Title: Gasterosteus aculeatus G3Q1L3 (Fructose-bisphosphate aldolase)

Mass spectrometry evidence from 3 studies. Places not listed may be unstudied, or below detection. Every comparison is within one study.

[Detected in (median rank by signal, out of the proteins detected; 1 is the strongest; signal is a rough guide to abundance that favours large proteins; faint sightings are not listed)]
- liver | no. 18 of 710 (1 study)
- gill | no. 210 of 1200 (1 study)
- body cavity fluid | no. 86 of 150 (1 study)